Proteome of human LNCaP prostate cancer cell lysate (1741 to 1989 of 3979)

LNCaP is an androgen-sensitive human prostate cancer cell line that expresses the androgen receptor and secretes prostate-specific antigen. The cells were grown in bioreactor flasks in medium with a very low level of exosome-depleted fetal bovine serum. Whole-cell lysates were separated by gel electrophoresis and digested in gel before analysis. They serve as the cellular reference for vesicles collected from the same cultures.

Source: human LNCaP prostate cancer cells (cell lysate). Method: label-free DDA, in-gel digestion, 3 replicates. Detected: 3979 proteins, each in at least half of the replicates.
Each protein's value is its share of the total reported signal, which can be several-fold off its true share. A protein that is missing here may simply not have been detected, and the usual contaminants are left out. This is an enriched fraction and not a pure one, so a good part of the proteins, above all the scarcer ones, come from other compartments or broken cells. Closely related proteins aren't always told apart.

rank	gene	protein id	protein	amount (ppm)	known location
1741	QSOX2	Q6ZRP7	Sulfhydryl oxidase 2	39	membrane and secreted
1742	RNF20	Q5VTR2	E3 ubiquitin-protein ligase BRE1A	39	nucleus
1743	WDR5	P61964	WD repeat-containing protein 5	39	nucleus
1744	QDPR	P09417	Dihydropteridine reductase	39	
1745	PIK3R2	O00459	Phosphatidylinositol 3-kinase regulatory subunit beta	39	
1746	HID1	Q8IV36	Protein HID1	39	cytoplasm and Golgi
1747	SLC44A2	Q8IWA5	Choline transporter-like protein 2	39	cell membrane and mitochondrion
1748	EXOC4	Q96A65	Exocyst complex component 4	39	midbody and midbody ring
1749	HNRNPH3	P31942	Heterogeneous nuclear ribonucleoprotein H3	39	nucleus
1750	SLC30A6	Q6NXT4	Zinc transporter 6	39	Golgi
1751	PBDC1	Q9BVG4	Protein PBDC1	39	
1752	TMED3	Q9Y3Q3	Transmembrane emp24 domain-containing protein 3	39	endoplasmic reticulum and Golgi
1753	LYAR	Q9NX58	Cell growth-regulating nucleolar protein	39	nucleus and nucleolus
1754	MAPKAPK3	Q16644	MAP kinase-activated protein kinase 3	39	nucleus and cytoplasm
1755	SLC38A10	Q9HBR0	Solute carrier family 38 member 10	39	membrane
1756	DNAJC7	Q99615	DnaJ homolog subfamily C member 7	39	cytoplasm and nucleus
1757	RPA2	P15927	Replication protein A 32 kDa subunit	39	nucleus and pml body
1758	COMT	P21964	Catechol O-methyltransferase	39	cytoplasm and cell membrane
1759	PFKFB2	O60825	6-phosphofructo-2-kinase/fructose-2,6-bisphosphatase 2	39	
1760	PRKAR1A	P10644	cAMP-dependent protein kinase type I-alpha regulatory subunit	39	cell membrane
1761	B4GALT4	O60513	Beta-1,4-galactosyltransferase 4	39	Golgi and secreted
1762	MKI67	P46013	Proliferation marker protein Ki-67	39	chromosome and nucleus
1763	TBCE	Q15813	Tubulin-specific chaperone E	39	cytoplasm and cytoskeleton
1764	SUPV3L1	Q8IYB8	ATP-dependent RNA helicase SUPV3L1, mitochondrial	38	nucleus and mitochondrion
1765	VAV2	P52735	Guanine nucleotide exchange factor VAV2	38	
1766	PSMF1	Q92530	Proteasome inhibitor PI31 subunit	38	cytoplasm and endoplasmic reticulum
1767	APPL1	Q9UKG1	DCC-interacting protein 13-alpha	38	early endosome membrane and nucleus
1768	CSK	P41240	Tyrosine-protein kinase CSK	38	cytoplasm and cell membrane
1769	DIDO1	Q9BTC0	Death-inducer obliterator 1	38	cytoplasm and nucleus
1770	DIS3	Q9Y2L1	Exosome complex exonuclease RRP44	38	cytoplasm and nucleus
1771	TCAF1	Q9Y4C2	TRPM8 channel-associated factor 1	38	cell membrane
1772	GNPDA1	P46926	Glucosamine-6-phosphate deaminase 1	38	cytoplasm
1773	PCCB	P05166	Propionyl-CoA carboxylase beta chain, mitochondrial	38	mitochondrion
1774	NDUFA10	O95299	NADH dehydrogenase [ubiquinone] 1 alpha subcomplex subunit 10, mitochondrial	38	mitochondrion
1775	INTS3	Q68E01	Integrator complex subunit 3	38	nucleus and cytoplasm
1776	PIGU	Q9H490	GPI-anchor transamidase component PIGU	38	endoplasmic reticulum
1777	ROCK2	O75116	Rho-associated protein kinase 2	38	cytoplasm and cell membrane
1778	YBX3	P16989	Y-box-binding protein 3	38	cytoplasm and nucleus
1779	PUM1	Q14671	Pumilio homolog 1	38	cytoplasm and p-body
1780	NDRG1	Q92597	Protein NDRG1	38	cytoplasm and cytosol
1781	FAM98B	Q52LJ0	Protein FAM98B	38	nucleus and cytoplasm
1782	POP1	Q99575	Ribonucleases P/MRP protein subunit POP1	38	nucleus and nucleolus
1783	MICAL1	Q8TDZ2	[F-actin]-monooxygenase MICAL1	38	cytoplasm and cytoskeleton
1784	TCF25	Q9BQ70	Ribosome quality control complex subunit TCF25	38	nucleus and cytoplasm
1785	DBNL	Q9UJU6	Drebrin-like protein	38	cytoplasm and cytoskeleton
1786	WRNIP1	Q96S55	ATPase WRNIP1	38	nucleus and cytoplasm
1787	ARFIP2	P53365	Arfaptin-2	38	Golgi
1788	NUP54	Q7Z3B4	Nucleoporin p54	37	nucleus and nuclear pore complex
1789	TBK1	Q9UHD2	Serine/threonine-protein kinase TBK1	37	cytoplasm
1790	MYADM	Q96S97	Myeloid-associated differentiation marker	37	membrane
1791	MRPL1	Q9BYD6	Large ribosomal subunit protein uL1m	37	mitochondrion
1792	GOLGA2	Q08379	Golgin subfamily A member 2	37	Golgi and endoplasmic reticulum
1793	CDK4	P11802	Cyclin-dependent kinase 4	37	cytoplasm and nucleus
1794	NDUFB10	O96000	NADH dehydrogenase [ubiquinone] 1 beta subcomplex subunit 10	37	mitochondrion
1795	GPAA1	O43292	GPI-anchor transamidase component GPAA1	37	endoplasmic reticulum
1796	COG1	Q8WTW3	Conserved oligomeric Golgi complex subunit 1	37	Golgi
1797	CSTB	P04080	Cystatin-B	37	cytoplasm and nucleus
1798	FLAD1	Q8NFF5	FAD synthase	37	mitochondrion and cytoplasm
1799	STRBP	Q96SI9	Spermatid perinuclear RNA-binding protein	37	cytoplasm
1800	TYMP	P19971	Thymidine phosphorylase	37	
1801	MAD1L1	Q9Y6D9	Mitotic spindle assembly checkpoint protein MAD1	37	nucleus and chromosome
1802	SART1	O43290	U4/U6.U5 tri-snRNP-associated protein 1	37	nucleus
1803	CDC42	P60953	Cell division control protein 42 homolog	37	cell membrane and cytoplasm
1804	PPP1R10	Q96QC0	Serine/threonine-protein phosphatase 1 regulatory subunit 10	37	nucleus and chromosome
1805	HGH1	Q9BTY7	Protein HGH1 homolog	37	
1806	NHERF2	Q15599	Na(+)/H(+) exchange regulatory cofactor NHE-RF2	37	endomembrane system and nucleus
1807	FAM162A	Q96A26	Protein FAM162A	37	mitochondrion
1808	NOLC1	Q14978	Nucleolar and coiled-body phosphoprotein 1	37	nucleus and nucleolus
1809	PRKAA1	Q13131	5'-AMP-activated protein kinase catalytic subunit alpha-1	37	cytoplasm and nucleus
1810	NDUFA13	Q9P0J0	NADH dehydrogenase [ubiquinone] 1 alpha subcomplex subunit 13	37	mitochondrion and nucleus
1811	SLC39A14	Q15043	Metal cation symporter ZIP14	37	cell membrane and apical cell membrane
1812	SRRM1	Q8IYB3	Serine/arginine repetitive matrix protein 1	37	nucleus
1813	NDRG2	Q9UN36	Protein NDRG2	37	cytoplasm and perinuclear region
1814	ABCD3	P28288	ATP-binding cassette sub-family D member 3	37	peroxisome
1815	LARP4B	Q92615	La-related protein 4B	37	cytoplasm and cytosol
1816	TMX2	Q9Y320	Thioredoxin-related transmembrane protein 2	36	endoplasmic reticulum and mitochondrion
1817	MRPL9	Q9BYD2	Large ribosomal subunit protein bL9m	36	mitochondrion
1818	ATP6V1C1	P21283	V-type proton ATPase subunit C 1	36	cytoplasmic vesicle and secretory vesicle
1819	PRRC2C	Q9Y520	Protein PRRC2C	36	cytoplasm and stress granule
1820	THUMPD1	Q9NXG2	THUMP domain-containing protein 1	36	
1821	UBE4A	Q14139	Ubiquitin conjugation factor E4 A	36	cytoplasm
1822	FKBP8	Q14318	Peptidyl-prolyl cis-trans isomerase FKBP8	36	mitochondrion
1823	ANO10	Q9NW15	Anoctamin-10	36	cell membrane
1824	ATG9A	Q7Z3C6	Autophagy-related protein 9A	36	preautophagosomal structure membrane and cytoplasmic vesicle
1825	MRPL43	Q8N983	Large ribosomal subunit protein mL43	36	mitochondrion
1826	CDK11B	P21127	Cyclin-dependent kinase 11B	36	cytoplasm and nucleus
1827	DGAT1	O75907	Diacylglycerol O-acyltransferase 1	36	endoplasmic reticulum
1828	ADAMTS1	Q9UHI8	A disintegrin and metalloproteinase with thrombospondin motifs 1	36	secreted and extracellular space
1829	GIT1	Q9Y2X7	ARF GTPase-activating protein GIT1	36	cytoplasm and synapse
1830	AP1G2	O75843	AP-1 complex subunit gamma-like 2	36	Golgi and cytoplasmic vesicle membrane
1831	MAL2	Q969L2	Protein MAL2	36	cell membrane and apical cell membrane
1832	GNL1	P36915	Guanine nucleotide-binding protein-like 1	36	
1833	DNAJC8	O75937	DnaJ homolog subfamily C member 8	36	nucleus
1834	LAMB3	Q13751	Laminin subunit beta-3	36	secreted and extracellular space
1835	ZNF638	Q14966	Zinc finger protein 638	36	nucleus
1836	SNX27	Q96L92	Sorting nexin-27	36	early endosome membrane and cytoplasm
1837	EIF4G3	O43432	Eukaryotic translation initiation factor 4 gamma 3	36	
1838	KRT19	P08727	Keratin, type I cytoskeletal 19	35	
1839	LIG3	P49916	DNA ligase 3	35	mitochondrion and nucleus
1840	GOPC	Q9HD26	Golgi-associated PDZ and coiled-coil motif-containing protein	35	cytoplasm and Golgi
1841	CANT1	Q8WVQ1	Soluble calcium-activated nucleotidase 1	35	endoplasmic reticulum and Golgi
1842	MYO1E	Q12965	Unconventional myosin-Ie	35	cytoplasm and cytoskeleton
1843	MRPL44	Q9H9J2	Large ribosomal subunit protein mL44	35	mitochondrion
1844	LGALS3	P17931	Galectin-3	35	cytoplasm and nucleus
1845	AP1M1	Q9BXS5	AP-1 complex subunit mu-1	35	Golgi and cytoplasmic vesicle
1846	CIRBP	Q14011	Cold-inducible RNA-binding protein	35	nucleus and nucleoplasm
1847	TYK2	P29597	Non-receptor tyrosine-protein kinase TYK2	35	
1848	ADI1	Q9BV57	Acireductone dioxygenase	35	cytoplasm and nucleus
1849	GAPVD1	Q14C86	GTPase-activating protein and VPS9 domain-containing protein 1	35	membrane and endosome
1850	EDEM3	Q9BZQ6	ER degradation-enhancing alpha-mannosidase-like protein 3	35	endoplasmic reticulum
1851	SGTA	O43765	Small glutamine-rich tetratricopeptide repeat-containing protein alpha	35	cytoplasm and nucleus
1852	PCID2	Q5JVF3	PCI domain-containing protein 2	35	cytoplasm and nucleus
1853	CD44	P16070	CD44 antigen	35	cell membrane and cell projection
1854	COG2	Q14746	Conserved oligomeric Golgi complex subunit 2	35	Golgi
1855	ANXA1	P04083	Annexin A1	35	nucleus and cytoplasm
1856	BAZ1B	Q9UIG0	Tyrosine-protein kinase BAZ1B	35	nucleus
1857	CLIC4	Q9Y696	Chloride intracellular channel protein 4	35	cytoplasm and cytoskeleton
1858	LIMA1	Q9UHB6	LIM domain and actin-binding protein 1	35	cytoplasm and cell junction
1859	VPS51	Q9UID3	Vacuolar protein sorting-associated protein 51 homolog	35	Golgi and recycling endosome
1860	ARVCF	O00192	Splicing regulator ARVCF	35	cell junction and adherens junction
1861	PTGR2	Q8N8N7	Prostaglandin reductase 2	34	cytoplasm
1862	CLSTN1	O94985	Calsyntenin-1	34	postsynaptic cell membrane and endoplasmic reticulum
1863	SNRPD1	P62314	Small nuclear ribonucleoprotein Sm D1	34	cytoplasm and cytosol
1864	SCAMP2	O15127	Secretory carrier-associated membrane protein 2	34	Golgi and recycling endosome membrane
1865	NUP85	Q9BW27	Nuclear pore complex protein Nup85	34	nucleus and nuclear pore complex
1866	ETFDH	Q16134	Electron transfer flavoprotein-ubiquinone oxidoreductase, mitochondrial	34	mitochondrion
1867	RDH13	Q8NBN7	Retinol dehydrogenase 13	34	mitochondrion
1868	SH3GL1	Q99961	Endophilin-A2	34	cytoplasm and early endosome membrane
1869	HRAS	P01112	GTPase HRas	34	cell membrane and Golgi
1870	EXOSC4	Q9NPD3	Exosome complex component RRP41	34	cytoplasm and nucleus
1871	ITGB4	P16144	Integrin beta-4	34	cell membrane and cell junction
1872	ADAM15	Q13444	Disintegrin and metalloproteinase domain-containing protein 15	34	endomembrane system and cell junction
1873	SARNP	P82979	SAP domain-containing ribonucleoprotein	34	nucleus
1874	HDGFL2	Q7Z4V5	Hepatoma-derived growth factor-related protein 2	34	nucleus and cytoplasm
1875	RPL35A	P18077	Large ribosomal subunit protein eL33	34	cytoplasm
1876	DNAJC10	Q8IXB1	DnaJ homolog subfamily C member 10	34	endoplasmic reticulum
1877	CCDC51	Q96ER9	Mitochondrial potassium channel	34	mitochondrion
1878	TOX4	O94842	TOX high mobility group box family member 4	34	nucleus and chromosome
1879	MYO1B	O43795	Unconventional myosin-Ib	34	
1880	RAB6A	P20340	Ras-related protein Rab-6A	34	Golgi and cytoplasmic vesicle
1881	ATG3	Q9NT62	Ubiquitin-like-conjugating enzyme ATG3	34	cytoplasm
1882	MGST1	P10620	Microsomal glutathione S-transferase 1	34	endoplasmic reticulum and mitochondrion
1883	ESRP2	Q9H6T0	Epithelial splicing regulatory protein 2	33	nucleus
1884	STXBP2	Q15833	Syntaxin-binding protein 2	33	
1885	NOP9	Q86U38	Nucleolar protein 9	33	
1886	GCLM	P48507	Glutamate--cysteine ligase regulatory subunit	33	
1887	IST1	P53990	IST1 homolog	33	cytoplasmic vesicle and cytoplasm
1888	PPOX	P50336	Protoporphyrinogen oxidase	33	mitochondrion
1889	ARHGEF16	Q5VV41	Rho guanine nucleotide exchange factor 16	33	cytoplasm
1890	WASHC4	Q2M389	WASH complex subunit 4	33	early endosome
1891	MRPS31	Q92665	Small ribosomal subunit protein mS31	33	mitochondrion
1892	RHOA	P61586	Transforming protein RhoA	33	cell membrane and cytoplasm
1893	THEM6	Q8WUY1	Protein THEM6	33	secreted
1894	PTPN23	Q9H3S7	Tyrosine-protein phosphatase non-receptor type 23	33	nucleus and cytoplasm
1895	LAD1	O00515	Ladinin-1	33	secreted and extracellular space
1896	LIN7A	O14910	Protein lin-7 homolog A	33	cell membrane and basolateral cell membrane
1897	PTRH2	Q9Y3E5	Peptidyl-tRNA hydrolase 2, mitochondrial	33	mitochondrion
1898	COG7	P83436	Conserved oligomeric Golgi complex subunit 7	33	Golgi
1899	RAB25	P57735	Ras-related protein Rab-25	33	cell membrane and cytoplasmic vesicle
1900	PRPSAP1	Q14558	Phosphoribosyl pyrophosphate synthase-associated protein 1	33	
1901	MRPS18B	Q9Y676	Small ribosomal subunit protein mS40	33	mitochondrion
1902	TRUB1	Q8WWH5	Pseudouridylate synthase TRUB1	33	nucleus and cytoplasm
1903	TOR1AIP1	Q5JTV8	Torsin-1A-interacting protein 1	33	nucleus
1904	ARPC5	O15511	Actin-related protein 2/3 complex subunit 5	33	cytoplasm and cytoskeleton
1905	B3GAT3	O94766	Galactosylgalactosylxylosylprotein 3-beta-glucuronosyltransferase 3	32	Golgi
1906	MAP2K3	P46734	Dual specificity mitogen-activated protein kinase kinase 3	32	
1907	DNAJA3	Q96EY1	DnaJ homolog subfamily A member 3, mitochondrial	32	mitochondrion and cytoplasm
1908	DUT	P33316	Deoxyuridine 5'-triphosphate nucleotidohydrolase, mitochondrial	32	nucleus and mitochondrion
1909	BRI3BP	Q8WY22	BRI3-binding protein	32	mitochondrion
1910	PRP4K	Q13523	Serine/threonine-protein kinase PRP4 homolog	32	nucleus and chromosome
1911	APLP2	Q06481	Amyloid beta precursor like protein 2	32	cell membrane and nucleus
1912	RPS24	P62847	Small ribosomal subunit protein eS24	32	cytoplasm and nucleus
1913	CRK	P46108	Adapter molecule crk	32	cytoplasm and cell membrane
1914	TXNDC17	Q9BRA2	Thioredoxin domain-containing protein 17	32	cytoplasm
1915	PTDSS1	P48651	Phosphatidylserine synthase 1	32	endoplasmic reticulum
1916	NOP14	P78316	Nucleolar protein 14	32	nucleus and nucleolus
1917	GALK1	P51570	Galactokinase	32	
1918	EEFSEC	P57772	Selenocysteine-specific elongation factor	32	cytoplasm and nucleus
1919	AVL9	Q8NBF6	Late secretory pathway protein AVL9 homolog	32	recycling endosome and membrane
1920	PELO	Q9BRX2	Protein pelota homolog	32	cytoplasm
1921	ARMT1	Q9H993	Damage-control phosphatase ARMT1	32	
1922	TUBG1	P23258	Tubulin gamma-1 chain	32	cytoplasm and cytoskeleton
1923	GTPBP1	O00178	GTP-binding protein 1	32	cytoplasm
1924	RBM47	A0AV96	RNA-binding protein 47	32	nucleus and cytoplasm
1925	TUBB3	Q13509	Tubulin beta-3 chain	32	cytoplasm and cytoskeleton
1926	FKBP11	Q9NYL4	Peptidyl-prolyl cis-trans isomerase FKBP11	32	membrane
1927	PTPRS	Q13332	Receptor-type tyrosine-protein phosphatase S	32	cell membrane and cell projection
1928	NCAPH	Q15003	Condensin complex subunit 2	32	nucleus and cytoplasm
1929	UROD	P06132	Uroporphyrinogen decarboxylase	31	cytoplasm and cytosol
1930	BCKDHA	P12694	2-oxoisovalerate dehydrogenase subunit alpha, mitochondrial	31	mitochondrion
1931	HAT1	O14929	Histone acetyltransferase type B catalytic subunit	31	nucleus and mitochondrion
1932	SYMPK	Q92797	Symplekin	31	cytoplasm and cytoskeleton
1933	GSK3B	P49841	Glycogen synthase kinase-3 beta	31	cytoplasm and nucleus
1934	GTF3C3	Q9Y5Q9	General transcription factor 3C polypeptide 3	31	nucleus
1935	SLC7A1	P30825	High affinity cationic amino acid transporter 1	31	cell membrane
1936	HLA-A	P04439	HLA class I histocompatibility antigen, A alpha chain	31	cell membrane and endoplasmic reticulum
1937	L2HGDH	Q9H9P8	L-2-hydroxyglutarate dehydrogenase, mitochondrial	31	mitochondrion
1938	RELCH	Q9P260	RAB11-binding protein RELCH	31	recycling endosome and Golgi
1939	AIP	O00170	AH receptor-interacting protein	31	cytoplasm
1940	SLC25A12	O75746	Electrogenic aspartate/glutamate antiporter SLC25A12, mitochondrial	31	mitochondrion
1941	TP53I11	O14683	Tumor protein p53-inducible protein 11	31	membrane
1942	TRAM1	Q15629	Translocating chain-associated membrane protein 1	31	endoplasmic reticulum
1943	AKR1C2	P52895	Aldo-keto reductase family 1 member C2	31	cytoplasm and cytosol
1944	TRIM38	O00635	E3 ubiquitin-protein ligase TRIM38	31	cytoplasm
1945	MYO5A	Q9Y4I1	Unconventional myosin-Va	31	
1946	METTL13	Q8N6R0	eEF1A lysine and N-terminal methyltransferase	31	cytoplasm and nucleus
1947	SPR	P35270	Sepiapterin reductase	31	cytoplasm
1948	SLC4A7	Q9Y6M7	Sodium bicarbonate cotransporter 3	31	basolateral cell membrane and apical cell membrane
1949	PRPS2	P11908	Ribose-phosphate pyrophosphokinase 2	31	
1950	SGPL1	O95470	Sphingosine-1-phosphate lyase 1	31	endoplasmic reticulum
1951	RPRD1B	Q9NQG5	Regulation of nuclear pre-mRNA domain-containing protein 1B	31	nucleus
1952	LSR	Q86X29	Lipolysis-stimulated lipoprotein receptor	31	cell membrane and cell junction
1953	CEBPZ	Q03701	CCAAT/enhancer-binding protein zeta	31	nucleus
1954	AASDHPPT	Q9NRN7	L-aminoadipate-semialdehyde dehydrogenase-phosphopantetheinyl transferase	31	cytoplasm and cytosol
1955	HLTF	Q14527	Helicase-like transcription factor	31	cytoplasm and nucleus
1956	MMAB	Q96EY8	Corrinoid adenosyltransferase MMAB	31	mitochondrion
1957	PDCD10	Q9BUL8	Programmed cell death protein 10	31	cytoplasm and Golgi
1958	TIMMDC1	Q9NPL8	Complex I assembly factor TIMMDC1, mitochondrial	31	mitochondrion
1959	GTF2H2	Q13888	General transcription factor IIH subunit 2	31	nucleus
1960	CDC42BPA	Q5VT25	Serine/threonine-protein kinase MRCK alpha	31	cytoplasm and cell projection
1961	LANCL1	O43813	Glutathione S-transferase LANCL1	30	cytoplasm and cell membrane
1962	FSCN1	Q16658	Fascin	30	cytoplasm and cytosol
1963	RHOT1	Q8IXI2	Mitochondrial Rho GTPase 1	30	mitochondrion
1964	DNAJC2	Q99543	DnaJ homolog subfamily C member 2	30	nucleus and cytoplasm
1965	CISD2	Q8N5K1	CDGSH iron-sulfur domain-containing protein 2	30	endoplasmic reticulum and mitochondrion
1966	FABP5	Q01469	Fatty acid-binding protein 5	30	cytoplasm and nucleus
1967	XPO4	Q9C0E2	Exportin-4	30	cytoplasm and nucleus
1968	OCIAD1	Q9NX40	OCIA domain-containing protein 1	30	endosome
1969	TRMT1L	Q7Z2T5	tRNA (guanine(27)-N(2))-dimethyltransferase	30	nucleus and nucleolus
1970	MRPL19	P49406	Large ribosomal subunit protein bL19m	30	mitochondrion
1971	CYCS	P99999	Cytochrome c	30	mitochondrion
1972	CBX5	P45973	Chromobox protein homolog 5	30	nucleus and chromosome
1973	RBM8A	Q9Y5S9	RNA-binding protein 8A	30	nucleus and cytoplasm
1974	CLTA	P09496	Clathrin light chain A	30	cytoplasmic vesicle membrane and membrane
1975	NOC2L	Q9Y3T9	Nucleolar complex protein 2 homolog	30	nucleus and nucleoplasm
1976	TCEA1	P23193	Transcription elongation factor A protein 1	30	nucleus
1977	PTK2B	Q14289	Protein-tyrosine kinase 2-beta	30	cytoplasm and perinuclear region
1978	METAP1	P53582	Methionine aminopeptidase 1	30	cytoplasm
1979	FBXO22	Q8NEZ5	F-box only protein 22	30	cytoplasm and nucleus
1980	ASH2L	Q9UBL3	Set1/Ash2 histone methyltransferase complex subunit ASH2	30	nucleus
1981	EIF4E2	O60573	Eukaryotic translation initiation factor 4E type 2	30	cytoplasm and p-body
1982	NMRAL1	Q9HBL8	NmrA-like family domain-containing protein 1	30	cytoplasm and perinuclear region
1983	CIP2A	Q8TCG1	Protein CIP2A	30	cytoplasm and chromosome
1984	H2AZ1	P0C0S5	Histone H2A.Z	30	nucleus and chromosome
1985	MIOS	Q9NXC5	GATOR2 complex protein MIOS	30	lysosome
1986	MRPS2	Q9Y399	Small ribosomal subunit protein uS2m	30	mitochondrion
1987	SARG	Q9BW04	Specifically androgen-regulated gene protein	30	cytoplasm
1988	COX20	Q5RI15	Cytochrome c oxidase assembly protein COX20, mitochondrial	30	mitochondrion
1989	EIPR1	Q53HC9	EARP and GARP complex-interacting protein 1	30	Golgi